## REXO2, Exonuclease domain-containing protein in Gallus gallus [A0A1L1RK74]

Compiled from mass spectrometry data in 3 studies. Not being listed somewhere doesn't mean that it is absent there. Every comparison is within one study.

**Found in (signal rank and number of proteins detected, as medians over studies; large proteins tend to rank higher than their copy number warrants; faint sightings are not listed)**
chondrogenic micromass culture | #1600 of 5900 (1 study)
DT40 cells | #1500 of 5100 (2 studies, 1400 to 1700)

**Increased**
chondrogenic micromass cultures from chicken embryonic limb bud chondroprogenitor cells | day 15 vs day 1 of chondrogenic culture | 1.7-fold (n=3)
chondrogenic micromass cultures from chicken embryonic limb bud chondroprogenitor cells | day 6 vs day 1 of chondrogenic culture | 1.7-fold (n=3)